## PAPPA (Pappalysin 1), Macaca mulatta

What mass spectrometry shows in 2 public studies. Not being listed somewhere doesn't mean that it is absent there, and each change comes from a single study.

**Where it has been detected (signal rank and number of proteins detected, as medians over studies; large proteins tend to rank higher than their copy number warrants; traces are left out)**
* seminal plasma	no. 740 of 1600 (1 study)

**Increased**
* albumin-depleted amniotic fluid from pregnant rhesus macaques; gestation day 135 vs day 110: 1.5x (n=7)

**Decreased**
* albumin-depleted amniotic fluid from pregnant rhesus macaques; gestation day 110 vs day 85: 1.4x (n=7)